== Rhodococcus jostii RHA1 cell proteome after one day in M9 medium [1-306 of 1530] ==

Rhodococcus jostii RHA1 is a soil actinobacterium known for its broad catabolism of aromatic compounds. Cells were grown for one day in M9 minimal salts medium, and the proteins of the cell pellet were identified by label-free LC-MS/MS.

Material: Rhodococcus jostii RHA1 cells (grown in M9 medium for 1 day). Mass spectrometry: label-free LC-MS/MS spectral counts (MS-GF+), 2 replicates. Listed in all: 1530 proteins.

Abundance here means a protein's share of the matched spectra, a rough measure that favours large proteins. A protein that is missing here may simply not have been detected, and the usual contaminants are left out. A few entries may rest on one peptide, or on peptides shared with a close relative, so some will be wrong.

1. groEL1 (Chaperonin GroEL 1) [Q0SET3] [3.7%]
2. RHA1_ro01426 (probable fatty-acyl-CoA synthase) [2.1%]
3. tuf (Elongation factor Tu) [Q0SFF4] [1.7%]
4. groEL2 (Chaperonin GroEL 2) [Q0S3B9] [1.6%]
5. RHA1_ro04222 (probable acetyl/propionyl-CoA carboxylase alpha subunit) [1.1%]
6. groES (Co-chaperonin GroES) [Q0S3C0] [1%]
7. RHA1_ro01197 (pyruvate dehydrogenase E1 component) [0.96%]
8. eno (Enolase) [Q0S4I1] [0.89%]
9. RHA1_ro05497 (heat shock protein Hsp70) [0.84%]
10. RHA1_ro06012 (2-oxoglutarate dehydrogenase, E1 and E2 components) [0.83%]
11. fusA (Elongation factor G) [Q0SFF3] [0.83%]
12. RHA1_ro02104 (Heparin-binding hemagglutinin) [0.82%]
13. rpoC (DNA-directed RNA polymerase subunit beta') [Q0SFB4] [0.81%]
14. RHA1_ro07177 (glyceraldehyde 3-phosphate dehydrogenase) [0.8%]
15. RHA1_ro07207 (aconitate hydratase) [0.79%]
16. sucC (Succinate--CoA ligase [ADP-forming] subunit beta) [Q0S533] [0.72%]
17. RHA1_ro00979 (30S ribosomal protein S1) [0.71%]
18. atpA (ATP synthase subunit alpha) [Q0SGP7] [0.67%]
19. atpD (ATP synthase subunit beta) [Q0SGP9] [0.65%]
20. RHA1_ro02000 (Uncharacterized protein) [0.61%]
21. RHA1_ro01151 (probable dihydrolipoyllysine-residue succinyltransferase) [0.61%]
22. rpoB (DNA-directed RNA polymerase subunit beta) [Q0SFB3] [0.6%]
23. RHA1_ro01975 (50S ribosomal protein L7/L12) [0.56%]
24. pnp (Polyribonucleotide nucleotidyltransferase) [Q0S208] [0.55%]
25. RHA1_ro06463 (electron transfer flavoprotein alpha-subunit) [0.52%]
26. RHA1_ro02140 (dihydrolipoyl dehydrogenanse) [0.51%]
27. RHA1_ro02368 (phosphogluconate dehydratase) [0.5%]
28. RHA1_ro05574 (succinate--CoA ligase alpha subunit) [0.5%]
29. RHA1_ro01007 (pyruvate kinase) [0.5%]
30. RHA1_ro02369 (glucose-6-phosphate 1-dehydrogenase) [0.49%]
31. RHA1_ro07186 (transketolase) [0.47%]
32. tsf (Elongation factor Ts) [Q0S284] [0.46%]
33. katG (Catalase-peroxidase) [Q0S5Y0] [0.46%]
34. RHA1_ro04423 (ATP-binding subunit of ATP-dependent Clp protease) [0.45%]
35. tig (Trigger factor) [Q0SGY9] [0.45%]
36. ilvC (Ketol-acid reductoisomerase (NADP(+))) [Q0S2H3] [0.43%]
37. RHA1_ro06517 (pyruvate carboxylase) [0.43%]
38. rpoA (DNA-directed RNA polymerase subunit alpha) [Q0S3E7] [0.4%]
39. RHA1_ro03742 (acetyl/propionyl-CoA carboxylase alpha subunit) [0.38%]
40. pgk (Phosphoglycerate kinase) [Q0S0J4] [0.37%]
41. RHA1_ro06057 (probable 1,3-propanediol dehydrogenase) [0.36%]
42. infB (Translation initiation factor IF-2) [Q0S219] [0.35%]
43. RHA1_ro01157 (glutamate--ammonia ligase) [0.34%]
44. RHA1_ro06103 (non-ribosomal peptide synthetase) [0.34%]
45. RHA1_ro06322 (adenosylhomocysteinase) [0.34%]
46. RHA1_ro02122 (isocitrate lyase) [0.34%]
47. RHA1_ro01080 (cell division initiation protein) [0.33%]
48. RHA1_ro06489 (phosphoglycerate dehydrogenase) [0.33%]
49. rplJ (Large ribosomal subunit protein uL10) [Q0SF99] [0.33%]
50. RHA1_ro06462 (electron transfer flavoprotein beta-subunit) [0.33%]
51. RHA1_ro06081 (dehydrogenase) [0.33%]
52. RHA1_ro00618 (isocitrate dehydrogenase (NADP+)) [0.31%]
53. secA (Protein translocase subunit SecA) [Q0S2Y0] [0.31%]
54. RHA1_ro07181 (phosphoenolpyruvate carboxylase) [0.31%]
55. metK (S-adenosylmethionine synthase) [Q0S0L4] [0.31%]
56. RHA1_ro01485 (transcription termination factor Rho) [0.3%]
57. RHA1_ro04065 (polyketide synthase) [0.3%]
58. RHA1_ro05933 (probable GTP binding elongation factor) [0.29%]
59. RHA1_ro00971 (DoxX protein) [0.29%]
60. RHA1_ro01395 (ABC drug resistance transporter, ATP-binding component) [0.28%]
61. RHA1_ro02240 (probable ferredoxin--NADP(+) reductase) [0.28%]
62. RHA1_ro03690 (peptidylprolyl isomerase) [0.28%]
63. rpsC (Small ribosomal subunit protein uS3) [Q0S3H0] [0.27%]
64. RHA1_ro05536 (fructose-bisphosphate aldolase) [0.26%]
65. rplA (Large ribosomal subunit protein uL1) [Q0SF97] [0.26%]
66. RHA1_ro07185 (transaldolase) [0.26%]
67. RHA1_ro05850 (transcription elongation factor) [0.25%]
68. RHA1_ro02367 (KHG/ KDPG aldolase) [0.25%]
69. RHA1_ro03680 (DNA topoisomerase subunit A) [0.25%]
70. RHA1_ro07246 (phosphogluconate dehydrogenase (decarboxylating)) [0.25%]
71. RHA1_ro06238 (isocitrate dehydrogenase (NADP+)) [0.25%]
72. htpG (Chaperone protein HtpG) [Q0S467] [0.23%]
73. RHA1_ro00101 (DNA protection during starvation protein) [0.23%]
74. RHA1_ro05859 (glycine hydroxymethyltransferase) [0.23%]
75. rplF (Large ribosomal subunit protein uL6) [Q0S3G1] [0.23%]
76. RHA1_ro06757 (possible phage shock protein) [0.23%]
77. rpsB (Small ribosomal subunit protein uS2) [Q0S285] [0.23%]
78. RHA1_ro07152 (carbamoyl-phosphate synthase large subunit) [0.23%]
79. RHA1_ro03447 (possible myo-inositol-1-phosphate synthase) [0.23%]
80. RHA1_ro05845 (cystathionine gamma-synthase) [0.22%]
81. RHA1_ro05865 (fructose-bisphosphatase, class II) [0.22%]
82. rplT (Large ribosomal subunit protein bL20) [Q0SI47] [0.22%]
83. RHA1_ro05180 (phosphoenolpyruvate carboxykinase (GTP)) [0.22%]
84. rpsD (Small ribosomal subunit protein uS4) [Q0S3E8] [0.22%]
85. pepA (Probable cytosol aminopeptidase) [Q0SHL0] [0.22%]
86. rplC (Large ribosomal subunit protein uL3) [Q0S3H6] [0.21%]
87. RHA1_ro03717 (glutamate synthase large subunit) [0.21%]
88. RHA1_ro06034 (long-chain-fatty-acid--CoA ligase) [0.21%]
89. RHA1_ro04856 (thiosulfate sulfurtransferase) [0.21%]
90. RHA1_ro06501 (DNA-binding protein) [0.21%]
91. gpmA (2,3-bisphosphoglycerate-dependent phosphoglycerate mutase) [Q0SF09] [0.21%]
92. RHA1_ro01201 (3-oxoacyl-[acyl-carrier-protein] synthase) [0.2%]
93. RHA1_ro04998 (citrate (Si)-synthase) [0.2%]
94. nadE (NH(3)-dependent NAD(+) synthetase) [Q0S2M9] [0.2%]
95. RHA1_ro04332 (acetate--CoA ligase) [0.2%]
96. RHA1_ro05626 (MspA protein) [0.2%]
97. RHA1_ro07198 (FeS assembly ATPase) [0.19%]
98. RHA1_ro01583 (NAD(P) transhydrogenase alpha subunit) [0.19%]
99. RHA1_ro08019 (aldehyde dehydrogenase) [0.19%]
100. alaS (Alanine--tRNA ligase) [Q0S0N7] [0.19%]
101. RHA1_ro06246 (succinate dehydrogenase) [0.19%]
102. atpH (ATP synthase subunit delta) [Q0SGP6] [0.19%]
103. RHA1_ro06145 (50S ribosomal protein L5) [0.19%]
104. atpG (ATP synthase gamma chain) [Q0SGP8] [0.19%]
105. RHA1_ro05723 (ribose-phosphate diphosphokinase) [0.19%]
106. argG (Argininosuccinate synthase) [Q0SI58] [0.19%]
107. RHA1_ro06154 (adenylate kinase) [0.18%]
108. rplV (Large ribosomal subunit protein uL22) [Q0S3H1] [0.18%]
109. RHA1_ro03674 (DNA topoisomerase subunit B) [0.18%]
110. rpsH (Small ribosomal subunit protein uS8) [Q0S3G2] [0.18%]
111. RHA1_ro02448 (probable tellerium resistance protein) [0.18%]
112. RHA1_ro06884 (pyridoxine biosynthesis protein) [0.18%]
113. RHA1_ro07256 (NADH dehydrogenase) [0.18%]
114. RHA1_ro04351 (cold shock protein A) [0.17%]
115. rpsE (Small ribosomal subunit protein uS5) [Q0S3F9] [0.17%]
116. pgi1 (Glucose-6-phosphate isomerase 1) [Q0S539] [0.17%]
117. RHA1_ro06134 (50S ribosomal protein L4) [0.17%]
118. RHA1_ro06199 (IMP dehydrogenase) [0.17%]
119. RHA1_ro06200 (possible IMP dehydrogenase/GMP reductase) [0.17%]
120. rplB (Large ribosomal subunit protein uL2) [Q0S3H3] [0.17%]
121. RHA1_ro06000 (malate dehydrogenase (oxaloacetate decarboxylating)) [0.17%]
122. RHA1_ro04732 (Ferritin-like domain-containing protein) [0.16%]
123. RHA1_ro06073 (probable FMN-dependent (S)-2-hydroxy-acid oxidase) [0.16%]
124. RHA1_ro07233 (methylmalonyl-CoA mutase small subunit) [0.16%]
125. RHA1_ro02047 (acyl-CoA oxidase) [0.16%]
126. RHA1_ro01306 (probable diaminobutyrate--pyruvate aminotransferase) [0.16%]
127. RHA1_ro05625 (probable molybdenum cofactor biosynthesis protein) [0.16%]
128. RHA1_ro01382 (membrane alanyl aminopeptidase) [0.16%]
129. RHA1_ro01220 (glycine--tRNA ligase) [0.16%]
130. serC (Phosphoserine aminotransferase) [Q0S6R3] [0.16%]
131. RHA1_ro01318 (valine--tRNA ligase) [0.16%]
132. rplI (Large ribosomal subunit protein bL9) [Q0SB54] [0.16%]
133. RHA1_ro01457 (probable myosin) [0.15%]
134. arc (Proteasome-associated ATPase) [Q0SIF4] [0.15%]
135. RHA1_ro04064 (fatty-acid--CoA ligase) [0.15%]
136. RHA1_ro10045 (possible type II/IV secretion system protein) [0.15%]
137. RHA1_ro04292 (aspartate-semialdehyde dehydrogenase) [0.15%]
138. RHA1_ro00958 (phenylalanine--tRNA ligase beta subunit) [0.15%]
139. rpsP (Small ribosomal subunit protein bS16) [Q0S2C8] [0.15%]
140. RHA1_ro06810 (Fe(2+)-dependent transcriptional regulator) [0.15%]
141. RHA1_ro01132 (probable ubiquinol-cytochrome c reductase iron-sulfur subunit) [0.15%]
142. atpF (ATP synthase subunit b) [Q0SGP5] [0.15%]
143. RHA1_ro04291 (aspartate kinase) [0.15%]
144. RHA1_ro00899 (malate synthase G) [0.15%]
145. RHA1_ro04948 (Luciferase-like domain-containing protein) [0.15%]
146. mqo (Probable malate:quinone oxidoreductase) [Q0S251] [0.14%]
147. RHA1_ro04869 (acyl-[acyl-carrier protein] desaturase) [0.14%]
148. RHA1_ro04009 (superoxide dismutase) [0.14%]
149. RHA1_ro05579 (phosphoribosylaminoimidazolecarboxamide formyltransferase/ IMP cyclohydrolase) [0.14%]
150. RHA1_ro04449 (carbonate dehydratase) [0.14%]
151. RHA1_ro01199 ([acyl-carrier protein] S-malonyltransferase) [0.14%]
152. RHA1_ro01574 (possible phosphotransferase) [0.14%]
153. RHA1_ro01628 (Phenylalanine dehydrogenase) [Q0SG95] [0.14%]
154. RHA1_ro04019 (probable alkanesulfonate monooxygenase) [0.14%]
155. RHA1_ro07214 (enoyl-[acyl-carrier-protein] reductase (NADH)) [0.14%]
156. RHA1_ro05843 (probable cystathionine beta-synthase) [0.14%]
157. RHA1_ro06486 (acetolactate synthase large subunit) [0.14%]
158. purL (Phosphoribosylformylglycinamidine synthase subunit PurL) [Q0S766] [0.14%]
159. RHA1_ro01200 (acyl carrier protein) [0.14%]
160. rpsG (Small ribosomal subunit protein uS7) [Q0SFF2] [0.14%]
161. RHA1_ro01314 (probable ribonuclease E/ G) [0.14%]
162. RHA1_ro01112 (3-deoxy-7-phosphoheptulonate synthase) [0.14%]
163. RHA1_ro04353 (DNA topoisomerase I) [0.14%]
164. rplY (Large ribosomal subunit protein bL25) [Q0S4R2] [0.13%]
165. RHA1_ro06262 (dihydrolipoyl dehydrogenase) [0.13%]
166. RHA1_ro04225 (2-isopropylmalate synthase) [0.13%]
167. aroC (Chorismate synthase) [Q0S0N2] [0.13%]
168. RHA1_ro04026 (probable ferritin) [0.13%]
169. rpsQ (Small ribosomal subunit protein uS17) [Q0S3G7] [0.13%]
170. RHA1_ro05190 (DUF3068 domain-containing protein) [0.13%]
171. leuS (Leucine--tRNA ligase) [Q0SAL1] [0.13%]
172. gltX (Glutamate--tRNA ligase) [Q0S2G8] [0.13%]
173. clpP2 (ATP-dependent Clp protease proteolytic subunit 2) [Q0SGZ0] [0.13%]
174. RHA1_ro04058 (probable mycolyltransferase) [0.13%]
175. rpsF (Small ribosomal subunit protein bS6) [Q0SB51] [0.13%]
176. RHA1_ro01085 (cell division protein, FtsZ) [0.13%]
177. RHA1_ro05118 (probable neprilysin) [0.13%]
178. RHA1_ro04321 (transcriptional regulator) [0.13%]
179. RHA1_ro10339 (probable amidohydrolase) [0.13%]
180. RHA1_ro06171 (30S ribosomal protein S9) [0.13%]
181. RHA1_ro06484 (dihydroxy-acid dehydratase) [0.13%]
182. argS (Arginine--tRNA ligase) [Q0SGN1] [0.13%]
183. RHA1_ro03681 (possible proline rich protein) [0.12%]
184. RHA1_ro01488 (homoserine dehydrogenase) [0.12%]
185. RHA1_ro06453 (enoyl-CoA hydratase) [0.12%]
186. RHA1_ro05498 (heat shock protein GrpE) [0.12%]
187. RHA1_ro01542 (methylmalonate-semialdehyde dehydrogenase (acylating)) [0.12%]
188. gatB (Aspartyl/glutamyl-tRNA(Asn/Gln) amidotransferase subunit B) [Q0S2I1] [0.12%]
189. proS1 (Proline--tRNA ligase 1) [Q0S235] [0.12%]
190. RHA1_ro04407 (cell division protein FtsH) [0.12%]
191. RHA1_ro05589 (probable magnesium chelatase subunit chlI) [0.12%]
192. RHA1_ro01326 (probable integration host factor) [0.12%]
193. thrS (Threonine--tRNA ligase) [Q0S1E2] [0.12%]
194. RHA1_ro05568 (succinate-semialdehyde dehydrogenase (NAD(P)+)) [0.12%]
195. RHA1_ro05627 (MspA protein) [0.12%]
196. rpmC (Large ribosomal subunit protein uL29) [Q0S3G8] [0.12%]
197. rpsJ (Small ribosomal subunit protein uS10) [Q0S3H7] [0.12%]
198. aspS (Aspartate--tRNA(Asp/Asn) ligase) [Q0S0P3] [0.12%]
199. RHA1_ro06773 (DNA repair ATPase) [0.12%]
200. rplQ (Large ribosomal subunit protein bL17) [Q0S3E6] [0.12%]
201. clpP1 (ATP-dependent Clp protease proteolytic subunit 1) [Q0SGZ1] [0.12%]
202. RHA1_ro06386 (Hydrolase) [0.11%]
203. tpiA (Triosephosphate isomerase) [Q0S0J3] [0.11%]
204. RHA1_ro00990 (DNA-directed DNA polymerase I) [0.11%]
205. RHA1_ro04900 (short-chain dehydrogenase) [0.11%]
206. RHA1_ro07197 (FeS assembly protein) [0.11%]
207. RHA1_ro05514 (ATP-binding subunit of heat shock protein ClpB) [0.11%]
208. RHA1_ro04063 (FMN reductase) [0.11%]
209. RHA1_ro04993 (citrate (Si) synthase) [0.11%]
210. recA (Protein RecA) [Q0S1P9] [0.11%]
211. RHA1_ro04777 (phosphoribosylamine--glycine ligase) [0.11%]
212. RHA1_ro01980 (transcription antitermination protein) [0.11%]
213. RHA1_ro04999 (peptidylprolyl isomerase) [0.11%]
214. RHA1_ro06389 (UPF0182 protein RHA1_ro06389) [Q0S2S0] [0.11%]
215. RHA1_ro02204 (probable 5,10-methylenetetrahydromethanopterin reductase) [0.1%]
216. RHA1_ro06356 (probable cold-shock DEAD-box protein) [0.1%]
217. RHA1_ro04862 (ABC phosphate transporter, substrate-binding component) [0.1%]
218. RHA1_ro05088 (reductase) [0.1%]
219. proA (Gamma-glutamyl phosphate reductase) [Q0SH62] [0.1%]
220. RHA1_ro01385 (TLP18.3, Psb32 and MOLO-1 founding protein of phosphatase) [0.1%]
221. RHA1_ro01013 (tryptophan synthase beta subunit) [0.1%]
222. RHA1_ro05899 (fumarate hydratase class I) [0.1%]
223. RHA1_ro03744 (propionyl-CoA carboxylase beta subunit) [0.1%]
224. RHA1_ro06533 (signal recognition particle protein) [0.1%]
225. RHA1_ro01140 (Core domain-containing protein) [0.1%]
226. RHA1_ro07151 (carbamoyl-phosphate synthase small subunit) [0.1%]
227. RHA1_ro01139 (probable adenosine kinase) [0.1%]
228. rplO (Large ribosomal subunit protein uL15) [Q0S3F7] [0.1%]
229. pyrG (CTP synthase) [Q0SI74] [0.1%]
230. RHA1_ro01487 (threonine synthase) [0.1%]
231. RHA1_ro06324 (response regulator, two-component system) [0.1%]
232. RHA1_ro01137 (probable cytochrome c oxidase subunit II) [0.1%]
233. frr (Ribosome-recycling factor) [Q0S282] [0.098%]
234. RHA1_ro04823 (probable glutathione peroxidase) [0.098%]
235. RHA1_ro07210 (probable transcriptional regulator, MoxR family) [0.097%]
236. RHA1_ro04589 (probable 2,5-diketo-D-gluconate reductase) [0.097%]
237. RHA1_ro02084 (short chain dehydrogenase) [0.097%]
238. RHA1_ro05944 (FO synthase) [0.096%]
239. RHA1_ro07196 (FeS assembly protein) [0.096%]
240. RHA1_ro01147 (branched-chain amino acid transaminase) [0.096%]
241. RHA1_ro04481 (probable trehalose-phosphatase/ glycoside hydrolase) [0.096%]
242. RHA1_ro03651 (thioredoxin) [0.095%]
243. ectC (L-ectoine synthase) [Q0SH55] [0.095%]
244. RHA1_ro02262 (probable oxidoreductase) [0.095%]
245. RHA1_ro06237 (O-acetylhomoserine aminocarboxypropyltransferase) [0.095%]
246. RHA1_ro06860 (chlorite dismutase) [0.095%]
247. RHA1_ro01447 (glycogen phosphorylase) [0.094%]
248. RHA1_ro03667 (DNA-directed DNA polymerase III beta subunit) [0.094%]
249. RHA1_ro04459 (probable transcriptional regulator, CarD family) [0.093%]
250. RHA1_ro04209 (Polyketide cyclase / dehydrase and lipid transport) [0.093%]
251. folD2 (Bifunctional protein FolD 2) [Q0S375] [0.093%]
252. RHA1_ro04000 (short chain dehydrogenase) [0.093%]
253. RHA1_ro01991 (polyprenyl synthetase) [0.093%]
254. RHA1_ro02864 (aldehyde dehydrogenase) [0.093%]
255. RHA1_ro05673 (cold shock protein) [0.092%]
256. RHA1_ro06285 (thiosulfate sulfurtransferase) [0.092%]
257. RHA1_ro06202 (GMP synthase (glutamine-hydrolyzing)/ GMP synthase) [0.092%]
258. RHA1_ro06823 (sigma factor, sigma 70 type, probable group 1 (principle sigma factor)) [0.092%]
259. RHA1_ro06474 (glutamyl-tRNA(Gln) amidotransferase subunit A) [0.092%]
260. rplM (Large ribosomal subunit protein uL13) [Q0S3D9] [0.091%]
261. rplK (Large ribosomal subunit protein uL11) [Q0SF96] [0.091%]
262. efp (Elongation factor P) [Q0S0M7] [0.091%]
263. RHA1_ro03644 (Peptidoglycan lipid II flippase) [0.091%]
264. RHA1_ro01194 (probable thioredoxin-dependent thiol peroxidase) [0.091%]
265. RHA1_ro06358 (ATP-binding protein) [0.091%]
266. RHA1_ro04207 (cyclopropane-fatty-acyl-phospholipid synthase) [0.091%]
267. RHA1_ro01012 (tryptophan synthase alpha subunit) [0.091%]
268. RHA1_ro02237 (O-succinylhomoserine sulfhydrylase) [0.091%]
269. RHA1_ro05199 (3-oxoacyl-[acyl-carrier-protein] reductase) [0.089%]
270. RHA1_ro06540 (possible RNA binding protein) [0.089%]
271. RHA1_ro00846 (possible proteasome component) [0.089%]
272. RHA1_ro03453 (ABC sugar transporter, periplasmic substrate binding component) [0.088%]
273. RHA1_ro04118 (probable NADPH:quinone reductase) [0.088%]
274. RHA1_ro03661 (probable RNA-binding protein Jag) [0.087%]
275. RHA1_ro07188 (NADPH:quinone reductase) [0.087%]
276. RHA1_ro06441 (ribonucleoside-diphosphate reductase) [0.087%]
277. RHA1_ro05864 (fumarate hydratase class II) [0.087%]
278. RHA1_ro06503 (polyphosphate kinase) [0.087%]
279. RHA1_ro05624 (possible serine protease, C-terminal) [0.086%]
280. dxs (1-deoxy-D-xylulose-5-phosphate synthase) [Q0S1H1] [0.086%]
281. RHA1_ro04787 (adenylosuccinate lyase) [0.085%]
282. rplW (Large ribosomal subunit protein uL23) [Q0S3H4] [0.084%]
283. RHA1_ro03689 (Uncharacterized protein) [0.084%]
284. RHA1_ro00974 (UspA domain-containing protein) [0.084%]
285. RHA1_ro01984 (UPF0336 protein RHA1_ro01984) [0.084%]
286. rplX (Large ribosomal subunit protein uL24) [Q0S3G5] [0.083%]
287. ndk (Nucleoside diphosphate kinase) [Q0SH47] [0.083%]
288. hemL (Glutamate-1-semialdehyde 2,1-aminomutase) [Q0SF42] [0.083%]
289. RHA1_ro01182 (Uncharacterized protein) [0.083%]
290. RHA1_ro04078 (probable FAD linked oxidoreductase) [0.083%]
291. RHA1_ro01405 (glutamate dehydrogenase (NADP+)) [0.083%]
292. RHA1_ro02003 (probable naphthoate synthase) [0.083%]
293. hisS (Histidine--tRNA ligase) [Q0S1B6] [0.083%]
294. rplR (Large ribosomal subunit protein uL18) [Q0S3G0] [0.082%]
295. RHA1_ro04398 (probable enoyl-CoA hydratase) [0.082%]
296. RHA1_ro06316 (phosphomannomutase) [0.082%]
297. RHA1_ro06748 (hypothetical protein) [0.082%]
298. RHA1_ro05354 (Uncharacterized protein) [0.081%]
299. RHA1_ro01246 (chaperone protein) [0.08%]
300. RHA1_ro04025 (DUF5926 domain-containing protein) [0.08%]
301. RHA1_ro02340 (3-oxoacyl-[acyl-carrier-protein] reductase) [0.08%]
302. RHA1_ro06334 (probable oxidoreductase) [0.08%]
303. rplN (Large ribosomal subunit protein uL14) [Q0S3G6] [0.079%]
304. RHA1_ro02064 (Uncharacterized protein) [0.079%]
305. RHA1_ro03650 (thioredoxin-disulfide reductase) [0.079%]
306. trpC (Indole-3-glycerol phosphate synthase) [Q0SHZ5] [0.079%]

Chaperonins GroEL1, GroEL2 and GroES, elongation factors Tu and G, and the core enzymes of glycolysis and the TCA cycle are among the most abundant proteins, as expected for growing cells. A fatty-acyl-CoA synthase and an acyl-CoA carboxylase also rank high, which fits the lipid-rich envelope of mycolic-acid bacteria.